FAM96B (family with sequence similarity 96 member B) in Homo sapiens

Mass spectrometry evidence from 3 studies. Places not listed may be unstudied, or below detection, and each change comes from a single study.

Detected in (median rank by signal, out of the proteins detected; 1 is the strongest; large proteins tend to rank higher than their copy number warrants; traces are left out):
  brain microvascular endothelial cells  no. 2100 of 4400 (2 studies, 1600 to 2600)
  NALM-6 cells  no. 4900 of 8100 (1 study)
  K562 cells  no. 5500 of 8100 (1 study)